== TG 18:0_18:1_24:4 ==

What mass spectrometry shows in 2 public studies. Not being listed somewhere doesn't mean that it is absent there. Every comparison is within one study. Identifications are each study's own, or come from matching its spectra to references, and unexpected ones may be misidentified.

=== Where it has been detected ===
* testis (Mus musculus)	1 study
* CD8+ T cells (Mus musculus)	1 study

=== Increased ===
* phosphoethanolamine (3 days) vs control medium [activated OT-I CD8+ T cells from mice expanded in culture]: 1.8x (n=5)
* phosphoethanolamine (5 days) vs control medium [activated OT-I CD8+ T cells from mice expanded in culture]: 1.8x (n=5)